# Saccharomyces cerevisiae YHR122W (MIP18 family protein YHR122W)

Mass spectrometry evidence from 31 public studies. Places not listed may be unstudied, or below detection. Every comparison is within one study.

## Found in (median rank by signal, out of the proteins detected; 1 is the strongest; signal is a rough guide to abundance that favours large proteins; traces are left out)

colonies	rank 1700 of 2500 (1 study)
cultured cells	rank 2200 of 3800 (29 studies, middle half 1800 to 2400)

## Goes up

Saccharomyces cerevisiae cells; 42 °C for 60 min vs 25 °C, Hsf1-depleted Msn2/4-deleted cells: 2.6x (n=3)

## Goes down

Saccharomyces cerevisiae cells; 42 °C for 60 min vs 25 °C, wild type: 1.8x (n=3)